Titin (TTN), Macaca mulatta

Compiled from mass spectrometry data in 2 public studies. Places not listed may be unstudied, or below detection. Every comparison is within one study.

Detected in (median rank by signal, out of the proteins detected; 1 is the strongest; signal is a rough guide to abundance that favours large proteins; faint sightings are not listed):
skeletal muscle [#99 of 2000 (1 study)]
heart [#210 of 3300 (1 study)]
facial skin [#500 of 3400 (1 study)]
skin of back [#740 of 5300 (1 study)]
thyroid gland [#1900 of 5000 (1 study)]

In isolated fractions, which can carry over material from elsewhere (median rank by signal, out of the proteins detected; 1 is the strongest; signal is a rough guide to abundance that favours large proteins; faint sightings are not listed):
amniotic fluid, depleted of abundant proteins [#250 of 1300 (1 study)]

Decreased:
albumin-depleted amniotic fluid from pregnant rhesus macaques; gestation day 110 vs day 85: 2.5× (n=7)
albumin-depleted amniotic fluid from pregnant rhesus macaques; gestation day 135 vs day 85: 1.5× (n=7)